orf19.11680 (Mitochondrial 37S ribosomal protein PET123) in Candida albicans

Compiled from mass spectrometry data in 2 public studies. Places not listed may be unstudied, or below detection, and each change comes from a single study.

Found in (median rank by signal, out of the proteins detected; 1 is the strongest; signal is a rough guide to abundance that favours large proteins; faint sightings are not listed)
* cultured cells [rank 730 of 3300 (1 study)]
* bone marrow-derived macrophages (Mus musculus with Candida albicans) [rank 3500 of 9300 (1 study)]

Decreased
* Lee medium vs YNB minimal medium, in Candida albicans SC5314 cells: 2.1-fold (n=4)